Title: petD, Cytochrome b6-f complex subunit 4, Arabidopsis thaliana

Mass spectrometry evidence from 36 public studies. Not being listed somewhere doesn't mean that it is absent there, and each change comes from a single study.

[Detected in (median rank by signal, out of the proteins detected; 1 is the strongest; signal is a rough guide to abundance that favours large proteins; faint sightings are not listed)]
rosette | rank 66 of 4600 (2 studies, 54 to 78)
whole plant | rank 240 of 4900 (3 studies, 160 to 1400)
seedling | rank 410 of 4900 (7 studies, 320 to 1700)
leaf | rank 390 of 2500 (9 studies, middle half 270 to 590)
seedling (Arabidopsis thaliana with Actinacidiphila cocklensis) | rank 410 of 2400 (1 study)
leaf epidermis | rank 740 of 3700 (1 study)
shoot | rank 880 of 5200 (4 studies, 440 to 2000)
seedling (Arabidopsis thaliana with Actinacidiphila bryophytorum) | rank 600 of 2400 (1 study)
leaf epidermis (Arabidopsis thaliana with Fusarium graminearum) | rank 790 of 3600 (1 study)
dry seed | rank 1600 of 2800 (1 study)
seed | rank 3200 of 7800 (1 study)

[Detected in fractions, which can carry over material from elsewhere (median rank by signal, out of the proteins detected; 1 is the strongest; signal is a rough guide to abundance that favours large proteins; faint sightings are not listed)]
leaf, thylakoid BN-PAGE band 3 | rank 17 of 380 (1 study)
shoot, thylakoids | rank 58 of 2600 (1 study)
leaf, thylakoid BN-PAGE band 2 | rank 25 of 440 (1 study)
chloroplasts | rank 120 of 3700 (1 study)
leaf, thylakoid membranes | rank 73 of 1100 (3 studies, 70 to 120)
leaf, membranes | rank 120 of 1500 (1 study)
leaf, thylakoid BN-PAGE band 1 | rank 83 of 460 (1 study)

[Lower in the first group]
simultaneous copper and iron deficiency vs control, in rosette leaves of hydroponically grown Arabidopsis thaliana Col-0 plants: quantified only in control (n=4)
top1top2 double knockout vs wild type Col-0, in endogenous peptides extracted from leaves of 6-week-old Arabidopsis thaliana plants: 2-fold (n=3)
gun1-101 clpc1 double mutant (20 days) vs wild type (11 days), in seedlings of Arabidopsis thaliana Col-0: 2.8-fold (n=3)
snap33-1 mutant vs wild type, in 12-day-old Arabidopsis thaliana seedlings: 1.8-fold (n=3)
carbon starvation vs control with carbon, in Arabidopsis thaliana Col-0 plants: 12-fold (n=4)
carbon starvation vs control with carbon, in atg5 knockout, in Arabidopsis thaliana plants: 2.6-fold (n=4)
carbon starvation vs control with carbon, in atg7 knockout, in Arabidopsis thaliana plants: 3.7-fold (n=4)
carbon starvation vs control with carbon, in atg8 nine-gene mutant, in Arabidopsis thaliana plants: 8.8-fold (n=4)
nitrogen starvation vs control with nitrogen, in atg8 nine-gene mutant, in Arabidopsis thaliana plants: 2.4-fold (n=4)

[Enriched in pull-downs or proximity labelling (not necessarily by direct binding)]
SWP73B-YFP pull-down vs YFP-only control, in anti-GFP pull-downs from three-week-old Arabidopsis thaliana plants: 5.7-fold (n=6)